Oryza sativa Os03g0166000 Os03g0166000 protein

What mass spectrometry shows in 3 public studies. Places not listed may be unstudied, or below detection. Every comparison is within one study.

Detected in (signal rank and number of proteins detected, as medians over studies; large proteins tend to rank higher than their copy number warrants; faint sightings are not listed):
cultured cells | #1200 of 1900 (1 study)
seed | #3100 of 6000 (1 study)
leaf | #4300 of 7500 (1 study)

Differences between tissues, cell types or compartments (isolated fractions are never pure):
Oryza sativa | seed vs leaf | 2.2-fold higher (n=3)